Title: Homo sapiens ATP-dependent RNA helicase DDX3Y (DDX3Y) (entries 1 to 168 of 336)

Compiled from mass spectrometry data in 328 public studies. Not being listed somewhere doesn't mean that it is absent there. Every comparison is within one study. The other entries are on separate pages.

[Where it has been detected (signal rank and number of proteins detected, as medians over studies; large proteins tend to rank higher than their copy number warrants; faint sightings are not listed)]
trophectoderm-like cells | #210 of 8600 (1 study)
pluripotent stem cells | #250 of 5600 (1 study)
cortical plate | #270 of 2600 (1 study)
C-33 A cells | #230 of 1400 (1 study)
ventricular zone | #310 of 2600 (1 study)
pancreatic β-like cell spheroids | #370 of 2400 (1 study)
BLM cells | #670 of 7700 (1 study)
aortic smooth muscle cells | #560 of 5300 (1 study)
neuroepithelial stem cells | #500 of 3200 (1 study)
SiHa cells | #340 of 1400 (1 study)
testis | #580 of 3900 (2 studies, 430 to 730)
HCC827 cells | #290 of 960 (1 study)
HK-2 cells | #660 of 4600 (2 studies, 230 to 1100)
Mast97 cells | #930 of 8700 (1 study)
MAST109 cells | #940 of 8700 (1 study)
MEG-01 cells | #900 of 7300 (2 studies, 870 to 930)
differentiated neurons | #650 of 3200 (1 study)
CHP-212 cells | #510 of 1900 (1 study)
chorionic villi | #460 of 1500 (1 study)
KCNR cells | #1100 of 8700 (1 study)
OCI cells | #680 of 2900 (1 study)
articular chondrocytes | #1200 of 7200 (1 study)
CA1 region of hippocampus | #1100 of 5300 (1 study)
medulloblastoma | #1300 of 7700 (2 studies, 640 to 2000)
HFF cells infected with parasites (Toxoplasma gondii with Homo sapiens) | #980 of 4000 (1 study)
TIG-3 cells | #1300 of 6700 (1 study)
BJ fibroblasts | #780 of 2500 (1 study)
umbilical vein endothelial cells | #1200 of 5600 (4 studies, 320 to 2100)
HFF-1 cells | #1400 of 7200 (2 studies, 400 to 2400)
MOLM-13 cells | #1400 of 7600 (2 studies, 280 to 2600)
paraganglioma | #990 of 3500 (1 study)
foreskin fibroblasts | #1400 of 7200 (1 study)
endometrium | #1100 of 4000 (1 study)
hCMEC/D3 cells | #970 of 3200 (1 study)
induced pluripotent stem cells | #1700 of 7700 (10 studies, middle half 1100 to 3200)
kidney organoids | #1300 of 4200 (1 study)
bone marrow mesenchymal stromal cells | #1500 of 5800 (1 study)
embryoid bodies | #1800 of 7200 (1 study)
spleen | #1200 of 3200 (1 study)
HFFF2 cells (Homo sapiens with Human betaherpesvirus 5) | #1800 of 6800 (1 study)
medulloblastoma tumor | #2000 of 8300 (1 study)
tonsil | #1100 of 2200 (1 study)
iPSC-derived cardioids | #1500 of 4600 (1 study)
HUVEC | #2000 of 7900 (2 studies, 350 to 3700)
sperm | #1500 of 4500 (6 studies, 480 to 3400)
skeletal muscle | #1100 of 2100 (5 studies, 890 to 3200)
aortic endothelial cells | #2100 of 8600 (1 study)
skeletal muscle fibers | #990 of 1800 (3 studies, 780 to 1000)
fibroblasts (Homo sapiens with human cytomegalovirus) | #1900 of 6600 (1 study)
ARPE-19 cells | #1900 of 6600 (2 studies, 940 to 2900)
frontal cortex | #1700 of 5300 (2 studies)
iPSC-derived midbrain dopaminergic neurons | #2000 of 6800 (2 studies, 1200 to 2700)
adrenal gland | #1400 of 3600 (1 study)
iPSC-derived macrophages | #2000 of 7200 (2 studies, 1500 to 2600)
coronary artery endothelial cells | #1700 of 4800 (2 studies, 1300 to 2100)
appendix | #1100 of 2000 (1 study)
iPSC-derived cortical neurons | #1800 of 5500 (2 studies, 480 to 3200)
H4 cells | #1800 of 5100 (1 study)
MRC-5 cells (Homo sapiens with Simian adenovirus Y25 with Severe acute respiratory syndrome coronavirus 2) | #2000 of 5900 (1 study)
occipital cortex | #1600 of 3800 (1 study)
SCC61 cells | #1500 of 3300 (1 study)
THP-1 macrophages (Homo sapiens with Vaccinia virus) | #2200 of 7200 (1 study)
medulla oblongata | #1400 of 2900 (1 study)
NCH82 cells | #1300 of 2600 (1 study)
kidney endothelial cells | #2400 of 8500 (1 study)
B-ALL cells | #1100 of 1800 (1 study)
induced neurons | #2500 of 8700 (2 studies, 240 to 4700)
parietal cortex | #1600 of 3700 (1 study)
MRC-5 cells | #2100 of 5900 (1 study)
cardiac endothelial cells | #2500 of 8400 (1 study)
cerebellum | #1700 of 3900 (1 study)
RC-K8 cells | #2400 of 7800 (1 study)
H226 cells | #1500 of 3100 (1 study)
HFF-1 cells (Homo sapiens with Human betaherpesvirus 5) | #2000 of 5100 (1 study)
lentoid bodies | #2600 of 8700 (1 study)
HepG2 cells | #2300 of 7000 (16 studies, middle half 1900 to 2800)
SK-MEL-2 cells | #2300 of 6600 (1 study)
iPSC-derived endothelial cells | #2300 of 6700 (1 study)
THP-1 cells | #2000 of 5000 (16 studies, middle half 1700 to 2300)
proximal tubular epithelial cells | #2300 of 6400 (1 study)
temporal lobe | #1700 of 3800 (1 study)
decidua | #1200 of 1900 (1 study)
THP-1 macrophages | #2000 of 4900 (7 studies, 1400 to 2900)
seminal vesicle | #1200 of 1800 (1 study)
prostate tumor orthograft (Homo sapiens with Mus musculus) | #1600 of 3000 (1 study)
bone marrow plasma cells | #1800 of 3900 (1 study)
iPSC-derived midbrain progenitor cells | #2400 of 6700 (1 study)
iPSC-derived cardiomyocytes | #2400 of 6500 (3 studies, 2300 to 2500)
lung | #2400 of 6600 (2 studies, 1500 to 3300)
THP-1 cells (Homo sapiens with Semliki Forest virus) | #2100 of 4900 (1 study)
coronary artery smooth muscle cells | #1900 of 4000 (1 study)
imBMEP-A cells | #1800 of 3500 (1 study)
cerebral organoids | #1800 of 3400 (3 studies, 380 to 1900)
iPSC-derived astrocytes | #2500 of 6900 (2 studies, 2100 to 3000)
placenta | #1500 of 2500 (1 study)
EGI-1 cells | #2300 of 5800 (1 study)
anus | #1500 of 2600 (1 study)
KYSE-270 cells | #2800 of 8300 (1 study)
Huh1 cells | #2400 of 5900 (2 studies, 360 to 4400)
1BR3-hTERT cells | #2700 of 7400 (1 study)
HT-1080 cells | #2900 of 8200 (3 studies, 1900 to 3000)
BJ-5ta cells | #2600 of 6400 (1 study)
LNCaP cells | #2600 of 6300 (5 studies, 2100 to 4600)
MV4-11 cells | #2700 of 7000 (4 studies, 350 to 3600)
hippocampus | #2400 of 5300 (1 study)
liver endothelial cells | #3000 of 8400 (1 study)
iPSC-derived neurons | #2900 of 7500 (4 studies, 2500 to 4400)
OCI-AML2 cells | #2400 of 5200 (2 studies, 1900 to 3000)
DLD-1 cells | #3100 of 8900 (3 studies, 310 to 3200)
MOLT-4 cells | #2500 of 5600 (2 studies, 2300 to 2700)
THP-1 cells (Homo sapiens with Mycobacterium marinum) | #1900 of 3100 (1 study)
brain endothelial cells | #3100 of 8500 (1 study)
Merkel cell carcinoma xenograft tumor (Homo sapiens with Mus musculus) | #3500 of 11000 (1 study)
blood outgrowth endothelial cells | #3100 of 8300 (1 study)
CD4+ T cells | #3000 of 7700 (2 studies)
platelets | #1900 of 3100 (2 studies, 1100 to 2700)
A549 cells | #2900 of 7200 (15 studies, middle half 2100 to 3700)
cardiac organoids | #2400 of 5000 (2 studies, 2300 to 2600)
bronchial epithelial cells | #2100 of 3700 (1 study)
N/TERT-1 keratinocytes | #2900 of 6900 (1 study)
22Rv1 cells | #2700 of 6000 (5 studies, 260 to 3600)
HFFF-TERT fibroblasts (Homo sapiens with Vaccinia virus) | #2900 of 6900 (2 studies, 2700 to 3200)
dermal microvascular endothelial cells | #2800 of 6500 (1 study)
fibroblasts (Homo sapiens with Human betaherpesvirus 5) | #2900 of 6900 (1 study)
bone marrow mesenchymal stem cells | #2200 of 4000 (1 study)
gingival fibroblasts (Homo sapiens with Human alphaherpesvirus 1) | #2600 of 5200 (1 study)
HFFF-TERT fibroblasts | #3000 of 6900 (2 studies, 2700 to 3200)
prostate cancer cells | #3600 of 9600 (1 study)
ChiPS4 cells | #2300 of 3900 (1 study)
kidney tubular epithelial cells | #3500 of 9200 (1 study)
UT-7 cells | #2800 of 5900 (1 study)
carotid atherosclerotic plaque | #2500 of 4400 (1 study)
nasal epithelium ALI culture | #2400 of 4300 (1 study)
T cells | #2500 of 4600 (2 studies, 2100 to 2900)
nasal epithelium ALI culture (Homo sapiens with Severe acute respiratory syndrome coronavirus 2) | #2400 of 4300 (1 study)
mesenchymal stem cells | #3200 of 7500 (1 study)
HEL92.1.7 cells | #2900 of 5800 (1 study)
KG-1a cells | #2900 of 6000 (1 study)
HFFF-TERT fibroblasts (Homo sapiens with Human betaherpesvirus 5) | #3100 of 7000 (2 studies, 2300 to 3900)
NBL-S cells | #2300 of 3900 (1 study)
monocyte-derived macrophages | #2800 of 5700 (4 studies, 1500 to 4000)
C3A cells | #2200 of 3400 (1 study)
pancreas | #2400 of 4200 (2 studies, 810 to 4100)
hematopoietic stem cells | #2200 of 3500 (1 study)
UPMM3 cells | #2200 of 3200 (1 study)
cartilage chondrocytes | #2100 of 3100 (1 study)
MUTZ-3 cells | #2500 of 4200 (1 study)
CHME3 cells | #2400 of 3800 (1 study)
HepAD38 cells | #2600 of 4400 (1 study)
pericytes | #3100 of 6500 (1 study)
HFFF2 cells | #3200 of 6700 (1 study)
skin fibroblasts | #2500 of 4100 (3 studies, 2200 to 2500)
OECM-1 cells | #3200 of 6700 (1 study)
fibroblasts | #2700 of 4700 (5 studies, 1000 to 3900)
dermal fibroblasts | #3100 of 6100 (2 studies, 3000 to 3100)
monocytes | #2400 of 3900 (1 study)
EOL-1 cells | #3000 of 5900 (1 study)
melanoma | #3400 of 7400 (2 studies, 3100 to 3700)
monocyte-derived mature dendritic cells | #2500 of 3900 (1 study)
DU145 cells | #3100 of 6200 (2 studies, 2300 to 3900)
left ventricle | #3300 of 6700 (2 studies, 2500 to 4000)
A549-ACE2 cells (Homo sapiens with Severe acute respiratory syndrome coronavirus 2) | #2800 of 4800 (1 study)
retina | #2600 of 4100 (2 studies, 1400 to 3800)
OCI-AML5 cells | #3100 of 5900 (1 study)
urothelial cells | #3500 of 7500 (1 study)
AML cells | #3100 of 5700 (1 study)
head and neck squamous cell carcinoma tumor | #3900 of 9200 (1 study)
urothelial cells (Homo sapiens with BK polyomavirus) | #3600 of 7500 (1 study)